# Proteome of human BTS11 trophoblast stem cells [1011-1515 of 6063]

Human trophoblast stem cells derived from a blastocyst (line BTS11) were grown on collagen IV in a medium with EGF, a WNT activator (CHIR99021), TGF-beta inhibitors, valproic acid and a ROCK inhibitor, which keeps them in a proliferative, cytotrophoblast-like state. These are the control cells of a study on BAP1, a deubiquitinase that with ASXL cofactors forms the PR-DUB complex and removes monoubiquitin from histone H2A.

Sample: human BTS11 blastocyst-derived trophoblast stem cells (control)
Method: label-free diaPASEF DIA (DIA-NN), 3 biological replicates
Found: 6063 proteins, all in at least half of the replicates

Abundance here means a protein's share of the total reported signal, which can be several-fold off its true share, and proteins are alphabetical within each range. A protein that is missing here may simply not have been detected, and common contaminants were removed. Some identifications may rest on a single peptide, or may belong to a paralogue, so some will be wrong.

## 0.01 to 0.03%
AAMP
AASDHPPT
ABCG2
ACADSB
ACADVL
ACAT1
ACOT9
ADAM10
ADAR
ADSS2
AFG3L2
AGRN
AHCYL1/AHCYL2
AIFM1
AIMP1
AK3
AKR7A2
ALDH4A1
ALDH9A1
ALYREF
ANO6
AP1G1
AP1M1/AP1M2
AP2A2/AP2A1
AP3B1
ARF5
ARHGAP1
ATP1B1
ATP1B3
ATP2B1/ATP2B4/ATP2B2/…
ATP2B4
ATP6V0D1
ATP6V1H
ATXN2L
BAIAP2
BCLAF1
BLVRB
BTF3L4
CAB39/CAB39L
CAPG
CAPZA1
CARS1
CASP3
CAST
CBR3/CBR1
CBS
CCAR1
CCAR2
CD2AP
CD59
CD63
CDC5L
CDK1/CDK2/CDK3
CDK2
CDKN1C
CFL2
CHCHD2
CHMP1B
CHMP2A
CHMP4B
CIAPIN1
CKAP4
CKAP5
CLIC3
CLU
CLUH
CNPY2
COL18A1
COPE
COPG2/COPG1
COPS2
COPS4
COPS6
COX7C
CPOX
CPSF6
CPSF7
CRIP1
CRK
CRMP1/DPYSL3/DPYSL2
CSNK1A1
CSNK2A1/CSNK2A3
CSNK2A2
CSNK2B
CSTF1
CTBP2/CTBP1
CTH
CTSC
CTSH
CUL2
CYB5B
DAB2
DAG1
DAZAP1
DCTN2
DCTN3
DDT/DDTL
DDX39B
DDX46
DDX47
DDX6
DECR1
DEK
DENR
DFFA
DHCR24
DHRS7
DIS3
DKC1
DNAJA1
DNAJB1
DNAJC3
DNAJC7
DNM3
DPM1
DPYSL3/DPYSL2
DSG2
DSP
DTYMK
DYNC1LI1
DYNC1LI2
EBNA1BP2
EDC4
EHD4
EIF1AX/EIF1AY
EIF2A
EIF3M
EIF4G2
ELOB
ELOVL5
EMC1
EMD
EML4
ERC1
ERH
ERLIN2
ERMP1
ERO1A
ERO1B/ERO1A
ESRP1
ESYT1
ETHE1
FAM136A
FAM3C
FAM50A
FAM98B
FDX1
FKBP2
FUBP3
GALE
GALNT2
GAR1
GARS1
GCA
GCN1
GCSH
GET3
GET4
GFM1
GGH
GHITM
GLS
GMDS
GNA14/GNAZ/GNA11/…
GNAI3
GNAS
GNG12
GNL3
GNPDA1
GNS
GPS1
GPX4
GRB2
GRHPR
GSK3B
GYS1
HACD3
HADH
HAT1
HDAC2
HDAC3/HDAC1/HDAC2
HDGFL2
HEBP1
HEXA
HLA-B/HLA-H/HLA-A/…
HMGB3
HMGCS2/HMGCS1
HNRNPAB
HPRT1
HSD17B1
HSP90AB4P
HSPBP1
HSPG2
IARS2
IDE
IGF2BP1
IMPA2
IPO4
IRGQ
ISG15
ISOC1
IST1
ITGA2
ITGA6
ITGB4
JPT1
KIF5B
KPNA6
KYAT3
L1TD1
LAMA2/LAMA1
LAMP2
LARS1
LIN28A
LIN7C
LONP1
LRRC47
LRRFIP1
LSM6
LSM7
LSM8
LSS
LUC7L/LUC7L2
M6PR
MACF1
MAD2L1
MAGT1
MANF
MAP4
MAPK13/MAPK8/MAPK9/…
MARS1
MCCC2
MCM4
MCTS1/MCTS2
MET/SRC/FRK/…
MGST3
MLEC
MPST
MRI1
MRPL12
MRPL38
MRPS16
MRPS2
MRPS22
MRPS23
MRPS25
MRPS26
MRPS27
MSH2
MT-ATP6
MTA2
MTCH1
MTREX
MVD
MYBBP1A
MYH14
MYO1B
MYO6
NAA50
NAE1
NAMPT
NAPA
NAPG
NAT10
NCAPD2
NCBP1
NCK2
NCKAP1
NCLN
NCSTN
NDRG3
NDUFA10
NDUFB10
NDUFS1
NDUFS2
NDUFV1
NHERF1
NIBAN2
NIN/RRBP1
NLN
NMT1
NOMO3/NOMO1/NOMO2
NOP2
NOP56
NOP58
NRDC
NSDHL
NSF
NSUN2
NT5C2
NUCB1
NUDT5
NUP205
NUP37
NXN
OCIAD1
OGDH
ORMDL2/ORMDL3/ORMDL1
PAIP1
PALLD
PC
PDCD6
PDE12
PDLIM5
PDXK
PEA15
PEF1
PELP1
PEPD
PFDN1
PFN2
PGM2
PHF5A
PLAA
PLOD1
PLPBP
PMM2
PMPCA
PMPCB
PNPT1
POLR2H
PPAT
PPID
PPIH
PPL
PPM1B
PPM1G
PPME1
PPP1CA
PPP1R7
PPP2R2A/PPP2R2C
PRPF6
PRPF8
PRPS2/PRPS1L1/PRPS1
PRRC1
PSMB3
PSMD5
PSMD9
PSME1
PSMG2
PTPN1
PUF60
Q6ZSR9 – Uncharacterized protein FLJ45252
QDPR
QNG1
RAB14
RAB21
RAB3D/RAP1B/RAP1A/…
RALY
RANBP2/RGPD5/RGPD3/…
RAP2A/RAP2B/RAP2C
RBM14
RBM47
RBM4B/RBM4
RBM8A
RBPMS
RBX1
RCC2
RCN3
RECQL
REEP5
RER1
RP2
RPA1
RPA3
RPL36AL
RPL38
RPS27A
RPS27L
RRM1
RRM2/RRM2B
RRP12
RSU1
SAE1
SAFB2/SAFB
SBDS
SCCPDH
SDHA
SDHB
SEC13
SEC24C
SEPHS1
SERF2
SERPINH1
SF3A1
SF3A2
SF3A3
SH3GL1/SH3GL2
SH3GLB1
SH3GLB2
SH3PXD2B
SHMT1
SHPRH
SKP1
SLC16A3
SLC25A10
SLC25A11
SLC25A24
SLC25A6
SLC27A2
SLC27A6
SLC7A8
SNAP91/PICALM
SNRNP40
SNRNP70
SNRPE
SNRPF
SNX12
SNX5
SPINT1
SPTBN1
SPTBN2/SPTB/SPTBN1
SQSTM1
SRP54
SRP68
SRPK1
SRPRB
SRRT
SRSF5
SRSF9
SSRP1
STAT1
STAU1
STK24
STT3B
STX7
STXBP2
SUCLA2
SUCLG1
SYPL1
TBCB
TBRG4
TCEA1
TCERG1
TECR
TENM3
TENM4/TENM3
THEM6
THOP1
TIMM10
TIMM44
TIMM50
TIMP3
TJP2
TLN1
TM9SF2
TM9SF3
TMCO1
TMEM109
TMEM167A
TMEM205
TMEM43
TMEM70
TMOD1/TMOD3
TMOD3
TMX2
TNPO1
TNPO2/TNPO1
TOMM20
TOMM40
TOMM5
TOMM70
TPP2
TPR
TRA2B
TRAM1
TRAPPC3
TRIM29
TRIP10
TRMT10C
TSTD1
TTC1
TTLL12
TUBG1/TUBG2
TWF1
TXNL1
UBA2
UBE2K
UBR4
UCHL5
UGDH
UGGT1
UMPS
UNC45A
UPF1
UQCRB
UQCRC2
UQCRQ
USO1
USP7
VAMP8
VAPB/VAPA
VBP1
VMP1
VPS25
VTA1
WDR18
WLS
XPNPEP1
XRN2
YARS2
YES1
YKT6
YTHDF3/YTHDF1/YTHDF2
ZNF207